Title: PSMB9 Proteasome subunit beta in Sus scrofa

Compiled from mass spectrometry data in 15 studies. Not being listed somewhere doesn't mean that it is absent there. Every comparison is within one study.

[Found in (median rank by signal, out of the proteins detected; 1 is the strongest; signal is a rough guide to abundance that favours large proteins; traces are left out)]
- lung	rank 720 of 4600 (1 study)
- peripheral blood mononuclear cells	rank 730 of 2800 (1 study)
- duodenum	rank 840 of 3500 (1 study)
- lung	rank 1200 of 6100 (1 study)
- blood plasma	rank 510 of 1000 (1 study)
- stomach fundus	rank 790 of 2400 (1 study)
- jejunum	rank 700 of 1300 (1 study)
- jejunum (Sus scrofa domesticus with Porcine epidemic diarrhea virus)	rank 710 of 1300 (1 study)
- fermented sausage (Sus scrofa with Lactococcus lactis)	rank 920 of 1900 (1 study)
- pancreas	rank 2000 of 6900 (1 study)
- lung lower lobe	rank 1400 of 3200 (1 study)
- stomach pylorus	rank 1400 of 3000 (1 study)
- lung upper lobe	rank 1400 of 2900 (1 study)
- jejunum	rank 1500 of 3500 (1 study)
- distal colon	rank 1600 of 3200 (1 study)
- pancreatic ductal organoids	rank 2800 of 8300 (1 study)
- airway leukocytes	rank 1600 of 2400 (1 study)
- proximal colon	rank 2200 of 3500 (1 study)
- liver	rank 3000 of 5600 (1 study)
- cecum	rank 2400 of 3500 (1 study)
- endometrium	rank 3300 of 5100 (1 study)
- anterior pituitary cells	rank 4500 of 6400 (1 study)

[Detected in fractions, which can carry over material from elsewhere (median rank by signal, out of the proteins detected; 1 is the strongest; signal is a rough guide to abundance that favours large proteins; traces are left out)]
- blood plasma, depleted of abundant proteins	rank 310 of 1100 (1 study)